**UBE2M, Ubiquitin conjugating enzyme E2 M, Chlorocebus sabaeus [A0A0D9S6F2]**

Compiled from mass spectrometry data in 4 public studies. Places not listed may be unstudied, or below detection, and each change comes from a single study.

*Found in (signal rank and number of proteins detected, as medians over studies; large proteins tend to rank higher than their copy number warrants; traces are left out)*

- COS-7 cells	#420 of 7900 (1 study)
- Vero E6 cells (Chlorocebus sabaeus with Severe acute respiratory syndrome coronavirus 2)	#1300 of 4400 (3 studies, 1100 to 1300)
- Vero E6 cells	#1600 of 5100 (2 studies, 1200 to 2000)